== Rattus norvegicus Tripartite motif-containing 33 (Trim33) [D3ZUK4] ==

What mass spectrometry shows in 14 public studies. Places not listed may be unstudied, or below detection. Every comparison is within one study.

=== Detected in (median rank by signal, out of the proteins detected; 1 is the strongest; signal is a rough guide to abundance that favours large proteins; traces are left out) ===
- INS-1E cells: rank 860 of 10000 (1 study)
- heart primordium: rank 1400 of 7200 (1 study)
- spermatids: rank 1300 of 4200 (1 study)
- R28 cells: rank 1700 of 4200 (1 study)
- thymus: rank 1600 of 3800 (1 study)
- spermatocytes: rank 1800 of 4300 (1 study)
- primitive heart tube: rank 2500 of 7100 (1 study)
- cultured neuronal cells: rank 2700 of 6300 (1 study)
- cortical neurons: rank 2500 of 4700 (1 study)
- Sertoli cells: rank 2600 of 4400 (1 study)
- INS-1 cells: rank 2900 of 5000 (1 study)
- neurointermediate lobe of pituitary: rank 3800 of 7300 (2 studies, 3600 to 3900)
- NR8383 cells: rank 3700 of 6000 (1 study)
- frontal cortex: rank 4100 of 6700 (1 study)

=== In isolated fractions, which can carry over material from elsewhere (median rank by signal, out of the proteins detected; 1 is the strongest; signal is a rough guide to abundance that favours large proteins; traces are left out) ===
- INS-1E cells, nucleus: rank 620 of 9300 (1 study)
- INS-1E cells, membranes: rank 620 of 9300 (1 study)
- INS-1E cells, cytoplasm: rank 1600 of 6800 (1 study)

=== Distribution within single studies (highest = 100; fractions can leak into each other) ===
- fractions of INS-1E cells: nucleus 100, membranes 67, whole 43, cytoplasm 20

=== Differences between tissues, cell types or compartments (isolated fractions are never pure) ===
- femoral bone tissue of rats; defect callus with scaffold vs contralateral bone, diabetic rats, 21 days: 1.5× higher (n=4)
- Rattus norvegicus INS-1E cells; cytoplasm vs total lysate: 2.7× lower (n=3)
- Rattus norvegicus INS-1E cells; nucleus vs total lysate: 2.2× higher (n=3)

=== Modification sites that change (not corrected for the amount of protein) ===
- S1119 phosphorylation (D3ZUM5): brain of adult male Sprague-Dawley rats; polymyxin B (1.0 mg/kg, 1 h) vs vehicle: 3.1× higher (n=5)